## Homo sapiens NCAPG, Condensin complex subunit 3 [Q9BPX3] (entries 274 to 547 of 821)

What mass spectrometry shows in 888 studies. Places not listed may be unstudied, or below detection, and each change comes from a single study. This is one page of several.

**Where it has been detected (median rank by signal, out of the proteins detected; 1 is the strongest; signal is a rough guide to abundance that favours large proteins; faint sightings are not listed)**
* NCI-H2030 cells: #1900 of 5600 (2 studies, 1600 to 2100)
* OCI cells: #1300 of 2900 (1 study)
* WaGa cells (Homo sapiens with Merkel cell polyomavirus): #1600 of 4200 (1 study)
* Mast97 cells: #2300 of 8700 (1 study)
* gastric cancer cell lines: #2200 of 7500 (1 study)
* HD-MB03 cells: #1600 of 4300 (2 studies, 1300 to 2000)
* SCC13 cells: #1700 of 4400 (1 study)
* H1299 cells: #2100 of 7300 (3 studies, 1500 to 2600)
* NCI-H23 cells: #1900 of 5400 (2 studies, 1200 to 2500)
* MAST109 cells: #2400 of 8700 (1 study)
* RH36 cells: #1600 of 4300 (1 study)
* cancer cell lines: #2100 of 6900 (2 studies, 850 to 3400)
* RT-112 cells: #1300 of 2600 (2 studies, 1200 to 1400)
* ChiPS4 cells: #1600 of 3900 (1 study)
* SK-MEL-2 cells: #2100 of 6600 (1 study)
* teratoma: #1500 of 3400 (1 study)
* IMR-90 cells: #2200 of 7500 (1 study)
* MM.1S cells: #1900 of 5600 (8 studies, middle half 1500 to 2300)
* mesenchymal stem cells: #2100 of 6900 (2 studies, 1800 to 2400)
* PSN1 cells: #2400 of 8900 (1 study)
* blood: #1500 of 3400 (1 study)
* low-density neutrophils: #1500 of 3200 (1 study)
* NCI-H292 cells: #1200 of 2000 (1 study)
* iPSC-derived myoblasts: #1900 of 5700 (1 study)
* SUIT-2.028 cells: #1100 of 1700 (1 study)
* foreskin fibroblasts: #2200 of 7200 (1 study)
* glioblastoma cells: #1900 of 5400 (4 studies, 710 to 3400)
* diffuse intrinsic pontine glioma cells: #1700 of 4100 (1 study)
* iPSC-derived cardiomyocyte differentiation culture: #1700 of 4400 (1 study)
* T cells: #1600 of 3700 (5 studies, 640 to 2300)
* HBEC3-KT cells: #1800 of 4600 (1 study)
* PC-3 and PC-3M cells: #1300 of 2600 (1 study)
* HaCaT cells (Homo sapiens with Human alphaherpesvirus 1): #2000 of 5800 (1 study)
* urothelial tumoroids: #1600 of 3800 (1 study)
* Burkitt lymphoma tumor: #1800 of 4900 (1 study)
* RPTEC/TERT1 cells: #1500 of 3300 (2 studies, 1500 to 1600)
* lentoid bodies: #2500 of 8700 (1 study)
* KM12 cells: #2000 of 5500 (2 studies, 1400 to 2500)
* Caki-1 cells: #1400 of 2800 (2 studies, 1300 to 1500)
* NCI-H838 cells: #1500 of 3100 (1 study)
* IGROV1 cells: #1900 of 5200 (1 study)
* LN-18 cells: #1300 of 2300 (1 study)
* T47D cells: #1900 of 4800 (7 studies, 520 to 2600)
* brain endothelial cells: #2500 of 8500 (1 study)
* 786-O cells: #1200 of 1900 (2 studies, 940 to 1400)
* NLF cells: #1600 of 3600 (1 study)
* NB4 cells: #1900 of 4900 (2 studies, 1200 to 2600)
* DU145 cells: #2100 of 6200 (2 studies, 1400 to 2900)
* Huh7 cells: #2300 of 7400 (9 studies, middle half 1500 to 3000)
* neural progenitor cells: #2300 of 7300 (3 studies, 1800 to 2700)
* SCC61 cells: #1600 of 3300 (1 study)
* 22Rv1 cells: #2000 of 5600 (6 studies, 900 to 3100)
* OVCAR-3 cells: #2500 of 8700 (2 studies, 2200 to 2900)
* HEL cells: #2000 of 5500 (1 study)
* TT cells: #2500 of 8100 (1 study)
* Merkel cell carcinoma xenograft tumor (Homo sapiens with Mus musculus): #2900 of 11000 (1 study)
* NCI-H660 cells: #2700 of 9500 (1 study)
* ACHN cells: #1600 of 3400 (1 study)
* SK-N-BE(2)-C cells: #1900 of 4700 (1 study)
* SK-OV-3 cells: #2000 of 4800 (3 studies, 1400 to 2100)
* pleura: #2100 of 5500 (1 study)
* OKF6/TERT1 cells: #1800 of 4100 (1 study)
* H1975 cells: #1600 of 3000 (1 study)
* MCF7 and T47D cells: #2400 of 7400 (1 study)
* induced regulatory T cells: #1700 of 3500 (1 study)
* RERF-LC-KJ cells: #1600 of 3300 (1 study)
* Capan-2 cells: #1400 of 2400 (3 studies, 1400 to 2600)
* ES-2 cells: #2000 of 4800 (1 study)
* SNU-387 cells: #2300 of 6300 (2 studies, 1400 to 3200)
* RPMI-8226 cells: #2200 of 6200 (2 studies, 2000 to 2500)
* N/TERT keratinocytes: #2000 of 4700 (1 study)
* aortic endothelial cells: #2200 of 6100 (2 studies, 1600 to 2900)
* heart left ventricle: #1800 of 4000 (2 studies, 910 to 2700)
* KCNR cells: #2700 of 8700 (1 study)
* KM12SM cells: #2400 of 6700 (1 study)
* H460 cells: #2000 of 4800 (2 studies)
* Huh1 cells: #2200 of 5900 (2 studies, 1200 to 3300)
* ME-1 cells: #2200 of 5800 (1 study)
* BE(2)-C cells: #2200 of 5400 (2 studies, 1900 to 2400)
* prostate cancer cells: #2700 of 8400 (2 studies, 2600 to 2700)
* MFM223 and MDA-MB-231 cells: #2400 of 6900 (1 study)
* HMEC-1 cells: #1700 of 3300 (1 study)
* colon cancer cells: #2300 of 6100 (1 study)
* HCC1937 cells: #1900 of 4100 (1 study)
* JHOC-5 cells: #2400 of 6900 (2 studies)
* trophoblast stem cells: #2100 of 5200 (2 studies, 1500 to 2700)
* RC-K8 cells: #2600 of 7800 (1 study)
* HFFF-TERT fibroblasts (Homo sapiens with human cytomegalovirus): #2200 of 5800 (1 study)
* astrocytes: #1500 of 2400 (1 study)
* MKN45 cells: #1500 of 2400 (1 study)
* Caki-2 cells: #1700 of 3300 (1 study)
* H4 cells: #2200 of 5100 (1 study)
* Hs 578T cells: #2300 of 5600 (2 studies, 1800 to 2700)
* 92-1 cells: #1600 of 2900 (1 study)
* MCF-7 cells: #2200 of 5200 (24 studies, middle half 1700 to 2400)
* OMM2.3 cells: #1700 of 3300 (1 study)
* Expi293F cells: #1800 of 3400 (1 study)
* SUIT-2 cells: #1500 of 2300 (2 studies, 1300 to 1600)
* ventricular zone: #1600 of 2600 (1 study)
* NIH:OVCAR-3 cells: #2200 of 4900 (1 study)
* Hs 766T cells: #1400 of 2100 (1 study)
* pelvis: #2300 of 5400 (1 study)
* MRC-5 cells: #2100 of 4700 (2 studies, 1200 to 3000)
* SW1463 cells: #2900 of 8600 (1 study)
* EA.hy926 cells: #2700 of 7900 (2 studies, 1800 to 3700)
* NCI-H1650 cells: #1800 of 3300 (1 study)
* HFF-1 cells: #2300 of 5400 (3 studies, 2100 to 4400)
* BEAS-2B cells: #2200 of 5100 (2 studies, 1600 to 2900)
* NBL-S cells: #2000 of 3900 (1 study)
* LNCaP cells: #2500 of 6300 (5 studies, 1400 to 4200)
* LP-1 cells: #2800 of 8100 (1 study)
* H441 cells: #2800 of 7700 (2 studies, 2200 to 3300)
* telencephalic organoids: #2400 of 5900 (1 study)
* MCF7-TR cells: #1800 of 3100 (1 study)
* SCaBER cells: #2400 of 5400 (1 study)
* dermal fibroblasts: #2600 of 6400 (3 studies, 1800 to 3800)
* pluripotent stem cells: #2400 of 5600 (1 study)
* endothelial cells: #2100 of 4300 (1 study)
* pelvis bone marrow: #2400 of 5500 (1 study)
* BeWo b30 cells: #2100 of 4000 (1 study)
* fibroblasts (Homo sapiens with human cytomegalovirus): #2700 of 6600 (1 study)
* imBMEP-A cells: #1900 of 3500 (1 study)
* SiHa cells (Homo sapiens with Human papillomavirus type 16): #2100 of 3900 (1 study)
* dental pulp stem cells: #2200 of 4400 (1 study)
* Huh7 cells (Homo sapiens with SARS coronavirus): #2700 of 6500 (1 study)
* HFF-1 cells (Homo sapiens with Human betaherpesvirus 5): #2400 of 5100 (1 study)
* adipose-derived stem cells: #1800 of 3100 (1 study)
* cerebral organoids: #2600 of 6100 (4 studies, 1900 to 3400)
* HFFF2 cells (Homo sapiens with Human betaherpesvirus 5): #2700 of 6800 (1 study)
* iPSC-derived neuronal cells: #2900 of 7600 (1 study)
* ARPE-19 cells: #3000 of 8300 (1 study)
* HepG2 cells: #2700 of 6700 (16 studies, middle half 2100 to 3200)
* iPSC-derived cardiomyocytes: #2700 of 6400 (4 studies, 1600 to 3700)
* OV231 cells: #2900 of 7200 (1 study)
* RCC4 cells: #2700 of 6300 (1 study)
* trophectoderm stem cells: #1900 of 3000 (1 study)
* OVSAHO cells: #2400 of 5000 (1 study)
* OPM-2 cells: #3100 of 8100 (1 study)
* KGN cells: #2200 of 4100 (3 studies, 1300 to 3300)
* blastocyst: #2600 of 5800 (1 study)
* hESC-derived organoids: #2900 of 7200 (1 study)
* iPSC-derived midbrain progenitor cells: #2800 of 6700 (1 study)
* PL45 cells: #1700 of 2500 (1 study)
* proximal tubular epithelial cells: #2800 of 6400 (1 study)
* CD34+ hematopoietic stem/progenitor cells: #2900 of 7000 (1 study)
* Huh7 xenograft tumor (Homo sapiens with Mus musculus): #2300 of 4400 (1 study)
* iPSC-derived neurons: #3000 of 7500 (4 studies, 900 to 5200)
* DKFZ-BT40 cells: #2600 of 5600 (1 study)
* MDA-MB-415 cells: #2200 of 4000 (1 study)
* colon organoids: #2600 of 5400 (2 studies, 1900 to 3300)
* kidney organoids: #2100 of 3500 (1 study)
* HUVEC: #3300 of 8500 (3 studies, 2300 to 4200)
* KURAMOCHI cells: #2500 of 5100 (1 study)
* skin fibroblasts: #2300 of 4300 (6 studies, 1900 to 5700)
* vertebra: #2700 of 5700 (1 study)
* Calu-3 cells: #3100 of 7400 (2 studies, 2200 to 4000)
* testis: #2800 of 5700 (1 study)
* PeTa cells: #2200 of 3700 (1 study)
* podocytes: #2000 of 2900 (1 study)
* brain microvascular endothelial cells: #2700 of 5100 (4 studies, 2000 to 3100)
* THP-1 macrophages: #2700 of 5200 (4 studies, 1700 to 2900)
* umbilical vein endothelial cells: #2800 of 5600 (4 studies, 1800 to 3900)
* cancer-associated fibroblasts: #3100 of 6700 (2 studies, 1800 to 4400)
* MD55A3 cells: #3300 of 7700 (1 study)
* mobilized peripheral blood CD34+ cells: #3400 of 8300 (1 study)
* BT-474 cells: #2900 of 5800 (4 studies, 760 to 3200)
* kidney endothelial cells: #3500 of 8500 (1 study)
* MRC-5 cells (Homo sapiens with Simian adenovirus Y25 with Severe acute respiratory syndrome coronavirus 2): #2900 of 5900 (1 study)
* ECRF24 cells: #2200 of 3300 (1 study)
* IMR-32 cells: #2100 of 3200 (1 study)
* frontal lobe: #2100 of 3000 (1 study)
* KM12C cells: #3100 of 6800 (1 study)
* bone marrow plasma cells: #3000 of 5900 (1 study)
* differentiated neural progenitor cells: #3000 of 5900 (1 study)
* double-positive cells: #3000 of 5800 (1 study)
* KMS-34 cells: #2700 of 4700 (1 study)
* SW48 cells: #2300 of 3400 (1 study)
* keratinocytes: #2600 of 4200 (3 studies, 1400 to 2600)
* pancreatic duct-like organoids: #2800 of 5200 (2 studies, 2800 to 2900)
* melanoma: #3400 of 7400 (2 studies, 1800 to 5000)
* HK-2 cells: #2700 of 4600 (2 studies, 2200 to 3200)
* dermal lymphatic endothelial cells: #2700 of 4600 (1 study)
* induced neurons: #3600 of 7800 (2 studies)
* OMM2.5 cells: #2300 of 3400 (1 study)
* medulloblastoma: #3500 of 7700 (2 studies, 3400 to 3700)
* induced hepatocytes: #3100 of 5900 (1 study)
* meibomian gland carcinoma cells: #2500 of 3800 (1 study)
* AML cells: #3100 of 5800 (4 studies, 680 to 3700)
* CD34+ bone marrow cells: #2600 of 4100 (1 study)
* acute myeloid leukemia cells: #2700 of 4300 (1 study)
* C3A cells: #2400 of 3400 (1 study)
* HepAD38 cells: #2700 of 4400 (1 study)
* blood neutrophils: #2900 of 5000 (1 study)
* myotubes: #2800 of 4800 (1 study)
* tonsil: #2900 of 5000 (1 study)
* DKFZ-BT66 cells: #3100 of 5700 (1 study)
* medulloblastoma tumor: #3800 of 8300 (1 study)
* PEO1 cells: #3300 of 6300 (1 study)
* skull: #3000 of 5100 (1 study)
* enteroids: #3400 of 6300 (1 study)
* BT40 cells: #2900 of 4600 (1 study)
* leukemic stem/progenitor cells: #3800 of 7800 (1 study)
* cholangiocytes: #3800 of 7500 (1 study)
* low-grade serous ovarian carcinoma cell lines: #3200 of 5500 (1 study)
* EBC-1 cells: #3700 of 7100 (1 study)
* 2-cell embryo: #3400 of 6100 (1 study)
* kidney tubular epithelial cells: #4200 of 9200 (1 study)
* iPSC-derived microglia: #3600 of 6700 (2 studies, 2600 to 4700)
* adrenal gland: #3500 of 6300 (1 study)
* lung endothelial cells: #4100 of 8500 (1 study)
* skull bone marrow: #3000 of 4300 (1 study)
* AMO-1 cells: #3300 of 5300 (1 study)
* germinal vesicle oocytes: #3500 of 6000 (1 study)
* HFFF2 cells: #3700 of 6700 (1 study)
* pericytes (Homo sapiens with Human immunodeficiency virus 1 with Severe acute respiratory syndrome coronavirus 2): #3700 of 6500 (1 study)
* patient-derived tumoroids: #3700 of 6600 (1 study)
* gingival fibroblasts (Homo sapiens with Human alphaherpesvirus 1): #3300 of 5200 (1 study)
* pericytes: #3700 of 6500 (1 study)
* placenta barrier model: #3900 of 7000 (1 study)
* peripheral blood leukemia cells: #3500 of 5600 (3 studies, 2700 to 3500)
* peripheral blood AML blasts: #3500 of 5500 (1 study)
* pericytes (Homo sapiens with Severe acute respiratory syndrome coronavirus 2): #3900 of 6500 (1 study)
* CaOV3 cells: #3500 of 5000 (1 study)
* neurons: #3700 of 5800 (1 study)
* HFFF-TERT fibroblasts (Homo sapiens with Human betaherpesvirus 5): #4100 of 7000 (2 studies, 3300 to 5000)
* jejunal enteroids: #4100 of 6700 (1 study)
* colorectal tumor: #4600 of 8000 (2 studies, 2800 to 6400)
* luminal progenitor cells: #4000 of 5800 (1 study)
* fibroblasts (Homo sapiens with Human betaherpesvirus 5): #4300 of 6900 (1 study)
* liver endothelial cells: #4800 of 8400 (1 study)
* iPSC-derived macrophages: #5000 of 9100 (1 study)
* ovarian tumor: #4800 of 8100 (2 studies, 4700 to 4900)
* VL-17A cells: #4200 of 6100 (1 study)
* N/TERT-1 keratinocytes: #4500 of 6900 (1 study)
* retinal pigment epithelium: #4600 of 7100 (1 study)
* head and neck squamous cell carcinoma tumor: #5400 of 9200 (1 study)
* metastatic pancreatic ductal adenocarcinoma tumor: #4800 of 7000 (1 study)
* transplanted colon organoids: #4700 of 6700 (1 study)
* cardiac endothelial cells: #5300 of 8400 (1 study)
* mammary xenograft tumor (Homo sapiens with Mus musculus): #5300 of 8100 (1 study)
* blood outgrowth endothelial cells: #5400 of 8300 (1 study)
* lung: #6000 of 9800 (2 studies, 5600 to 6400)
* iPSC-derived dopaminergic neurons: #5900 of 8800 (1 study)

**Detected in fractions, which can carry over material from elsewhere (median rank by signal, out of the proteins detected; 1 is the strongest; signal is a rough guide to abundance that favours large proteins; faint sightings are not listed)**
* MDA-MB-231 cells, sheddome supernatant: #210 of 2100 (1 study)
* U2OS cells, mitochondria: #270 of 2100 (1 study)
* HEK293 cells, polysome fractions 9-10: #390 of 2900 (1 study)
* Huh7 cells, cytoplasm: #650 of 5700 (1 study)
* PNT2 cells, membranes: #520 of 3000 (1 study)
* rhabdomyosarcoma cells, membranes: #630 of 4500 (1 study)
* fibroblasts, cytosol: #770 of 6100 (1 study)
* fibroblasts, cytosol (Homo sapiens with Murine respirovirus): #780 of 5900 (1 study)
* K562 cells, NP-40-soluble fraction: #750 of 5400 (1 study)
* HEK293T cells, FUS droplets: #500 of 2400 (1 study)
* HT-1197 cells, amyloid fraction: #410 of 1500 (1 study)
* HEK293F cells, cytoplasm: #880 of 5700 (1 study)
* virions (Zaire ebolavirus with Homo sapiens): #690 of 3300 (1 study)
* KOPN-8 cells, cell surface: #560 of 2100 (1 study)
* HEK293T cells, microsomes: #1000 of 6400 (1 study)
* fibroblasts, organelles (Homo sapiens with Murine respirovirus): #1100 of 6700 (1 study)
* AMO-1 cells, cell surface: #750 of 3300 (1 study)
* RPE1 cells, chromatin: #890 of 4600 (1 study)
* SHEP21N cells, membranes: #770 of 3200 (1 study)
* KE-37 cells, centrosomes: #760 of 3000 (1 study)
* Huh7 cells, nucleus: #910 of 4200 (1 study)
* fibroblasts, organelles: #1200 of 6700 (1 study)
* SU-DHL-5 cells, chromatin: #860 of 3400 (1 study)
* HEK293 cells, soluble fraction: #980 of 4300 (1 study)
* pancreatic cancer cell lines, nucleus: #800 of 2800 (1 study)
* naive pluripotent stem cells, chromatin: #1100 of 5600 (1 study)
* BEAS-2B cells, nucleus: #910 of 3600 (1 study)
* Jurkat cells, extracellular vesicles: #1000 of 4600 (1 study)
* KBM-7 cells, chromatin: #940 of 3200 (1 study)
* IMR-90 cells, insoluble fraction: #1500 of 7300 (1 study)
* BLaER1 cells, chromatin: #1200 of 4800 (1 study)